# CG33090 Non-lysosomal glucosylceramidase, Drosophila melanogaster

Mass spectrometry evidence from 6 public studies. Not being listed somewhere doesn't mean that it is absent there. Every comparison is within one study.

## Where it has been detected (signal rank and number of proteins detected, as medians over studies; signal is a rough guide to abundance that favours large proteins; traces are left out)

  head; #1500 of 5300 (3 studies, 1400 to 2400)
  preblastoderm embryo extract; #1000 of 2500 (1 study)
  larva; #2700 of 5000 (1 study)
  prepupa; #3700 of 6900 (1 study)

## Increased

  dissected guts of adult male Drosophila melanogaster; P. entomophila infection (6 h) vs uninfected: 1.9-fold (n=5)
  dissected guts of adult male Drosophila melanogaster; P. entomophila infection (16 h) vs uninfected: 1.9-fold (n=5)